**CD630_09930 (Acyl-coenzyme A thioesterase THEM4) in Clostridioides difficile**

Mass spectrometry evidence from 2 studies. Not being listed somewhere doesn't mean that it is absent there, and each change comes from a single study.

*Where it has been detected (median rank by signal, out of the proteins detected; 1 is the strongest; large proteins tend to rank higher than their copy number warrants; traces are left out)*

- cultured cells (Clostridioides difficile with Agathobacter rectalis)	rank 820 of 1700 (1 study)
- cultured cells	rank 870 of 1700 (2 studies, 590 to 1200)

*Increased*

- co-culture with Agathobacter rectalis vs mono-culture, in Clostridioides difficile 630 grown anaerobically in mGAM medium: 1.7x (n=4)